**Free amino acids in Streptococcus mutans UA159 cells grown in BHI**

Wild-type Streptococcus mutans UA159, a cariogenic oral bacterium, was grown in brain heart infusion broth to mid-exponential phase without added hydrogen peroxide. Cells were collected quickly by filtration, washed off the membrane in cold PBS and pelleted. Intracellular amino acids were quantified by targeted LC-MS/MS. This untreated culture is the baseline for an oxidative stress time course.

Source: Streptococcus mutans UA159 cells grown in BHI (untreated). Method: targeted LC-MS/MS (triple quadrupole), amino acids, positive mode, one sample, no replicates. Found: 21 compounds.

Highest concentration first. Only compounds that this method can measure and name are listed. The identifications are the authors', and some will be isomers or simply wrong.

{"Rank": 1, "Molecule": "Glutamic acid"}
{"Rank": 2, "Molecule": "Alanine"}
{"Rank": 3, "Molecule": "Lysine"}
{"Rank": 4, "Molecule": "Citrulline"}
{"Rank": 5, "Molecule": "Aspartic acid"}
{"Rank": 6, "Molecule": "Glycine"}
{"Rank": 7, "Molecule": "Leucine"}
{"Rank": 8, "Molecule": "Ornithine"}
{"Rank": 9, "Molecule": "Threonine"}
{"Rank": 10, "Molecule": "Glutamine"}
{"Rank": 11, "Molecule": "Valine"}
{"Rank": 12, "Molecule": "Phenylalanine"}
{"Rank": 13, "Molecule": "Proline"}
{"Rank": 14, "Molecule": "Isoleucine"}
{"Rank": 15, "Molecule": "Asparagine"}
{"Rank": 16, "Molecule": "Serine"}
{"Rank": 17, "Molecule": "Methionine"}
{"Rank": 18, "Molecule": "Arginine"}
{"Rank": 19, "Molecule": "Tyrosine"}
{"Rank": 20, "Molecule": "Histidine"}
{"Rank": 21, "Molecule": "Tryptophan"}

Glutamic acid and alanine lead the pool, followed by lysine, in line with glutamate's central role in nitrogen assimilation and osmotic balance in Gram-positive bacteria. Citrulline and ornithine, which are not used to build proteins, rank above several proteinogenic amino acids. Cells were harvested from rich medium, so some carryover of medium components cannot be excluded.